ZDHHC21 – Palmitoyltransferase ZDHHC21 in Homo sapiens

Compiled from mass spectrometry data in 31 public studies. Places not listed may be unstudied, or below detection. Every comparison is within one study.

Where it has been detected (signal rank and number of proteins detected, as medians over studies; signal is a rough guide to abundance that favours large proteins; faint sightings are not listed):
- NCI-H660 cells [#2000 of 9500 (1 study)]
- Ewing sarcoma cells [#2800 of 7300 (1 study)]
- iPSC-derived endothelial cells [#3600 of 6700 (1 study)]
- PC-3 cells [#4700 of 9000 (1 study)]
- PANC-1 cells [#4500 of 8400 (1 study)]
- HUVEC [#4200 of 7300 (2 studies, 2900 to 5500)]
- Ewing sarcoma xenograft tumors (Homo sapiens with Mus musculus) [#3800 of 5600 (1 study)]
- organotypic epidermis [#4300 of 6700 (1 study)]
- U2OS cells [#5000 of 8700 (1 study)]
- lung endothelial cells [#5200 of 8500 (1 study)]
- aortic endothelial cells [#5500 of 8600 (1 study)]
- OCI-Ly1 cells [#5300 of 7900 (1 study)]
- kidney endothelial cells [#5600 of 8500 (1 study)]
- HT-1080 cells [#5700 of 8900 (1 study)]
- blood outgrowth endothelial cells [#5700 of 8300 (1 study)]
- brain endothelial cells [#5900 of 8500 (1 study)]
- SNU-C5 cells (Homo sapiens with Escherichia coli) [#6200 of 9100 (1 study)]
- Merkel cell carcinoma xenograft tumor (Homo sapiens with Mus musculus) [#7100 of 11000 (1 study)]

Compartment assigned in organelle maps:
- golgi apparatus [SGBS adipocytes]

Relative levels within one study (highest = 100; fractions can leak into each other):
- SUM149PT cells 100, HCC38 cells 68, T47D cells 50, BT-20 cells 50, down to MDA-MB-157 cells 28
- COG-LL-356h cells 100, CCRF-SB cells 81, NALM-16 cells 76, TALL-104 cells 66, down to NALM-6 cells 6

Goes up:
- mitoplasts from human HEK293 cells | ATPAF1, ATPAF2 and FMC1 triple knockout vs wild type | 1.6-fold (n=2)
- human Huh7 hepatoma cells | 10 mM FAC with copper vs untreated | 1.6-fold (n=4)
- human iPSC-derived cells carrying doxycycline-inducible NGN2, cultured feeder-free | day 7 of neuronal induction vs undifferentiated iPSCs | 3.1-fold (n=3)
- human iPSC-derived cells carrying doxycycline-inducible NGN2, cultured feeder-free | day 14 of neuronal induction vs undifferentiated iPSCs | 2.8-fold (n=3)
- human iPSC-derived endothelial cells vs human induced pluripotent stem cells | iPSC-derived endothelial cells (day 21) vs undifferentiated iPSCs | 2.7-fold (n=3)
- human induced pluripotent stem cells differentiated into keratinocytes in culture | day 17 of differentiation vs day 0 | 2.9-fold (n=5)
- human Ff-I01 iPSCs differentiated into hepatocyte-like cells in 2D culture | day 7 of differentiation vs day 0 iPSCs | 2.3-fold (n=3)
- human Ff-I01 iPSCs differentiated into hepatocyte-like cells in 2D culture | day 9 of differentiation vs day 0 iPSCs | 2.5-fold (n=3)
- human LNCaP prostate cancer cells vs human RWPE-1 benign prostate epithelial cells | LNCaP prostate cancer cells vs benign RWPE-1 cells, both in MEM | 1.8-fold (n=3)
- human LNCaP cells grown in charcoal-stripped serum medium | 10 nM R1881 vs ethanol vehicle | 1.6-fold (n=3)
- human MCF7 breast cancer cells | long-term estrogen-deprived (LTED) vs parental, both serum-starved and unstimulated | 2.2-fold (n=3)
- human MCF7 breast cancer cells | long-term estrogen-deprived (LTED) cells in their own estrogen-free medium vs parental cells in normal medium | 2.1-fold (n=3)
- human MCF7 breast cancer cells | tamoxifen-resistant (TAMR) cells with 4-hydroxytamoxifen vs parental cells in normal medium | 1.5-fold (n=3)
- human RPE1 cells arrested in G1 with palbociclib | enlarged cells vs contact-inhibited cells, both in palbociclib for 6 days | 1.3-fold (n=3)
- in vitro differentiated human SGBS adipocytes | 10 µM TBBPS vs DMSO (8 days) | 1.8-fold (n=4)
- human naive pluripotent stem cells differentiated in 2D culture toward trophectoderm | 2% DMSO vs N2B27 medium without DMSO | 1.7-fold
- human VCaP prostate cancer cells after 2 days in hormone-deprived medium | 1 nM R1881 for 28 h vs DMSO | 1.6-fold (n=3)

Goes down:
- human HEK293 wild-type cells | hypoxia (1% O2, 1 week) vs normoxia (21% O2) | 1.9-fold (n=3)
- human induced pluripotent stem cells differentiated into keratinocytes in culture | passage 0 vs day 17 of differentiation | 1.6-fold (n=5)
- early-stage non-small cell lung cancer tumours | squamous cell carcinoma vs adenocarcinoma | 1.3-fold (n=32)
- human SH-SY5Y neuroblastoma cells | 3% FBS vs 10% FBS, both with retinoic acid for 6 days | quantified only in high RA d6 (n=3)
- human SK-MEL-2 melanoma cells | CDS2 knockout vs control sgRNA | 3.5-fold (n=4)

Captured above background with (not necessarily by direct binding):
- streptavidin pull-downs of biotinylated proteins from human umbilical vein endothelial cells (HUVEC) | Rab3b-APEX2 pull-down vs NES-APEX2 pull-down | 2.9-fold (n=3)

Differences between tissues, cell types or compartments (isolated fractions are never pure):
- Homo sapiens | HUVECs vs iPSCs | 5.4-fold higher (n=3)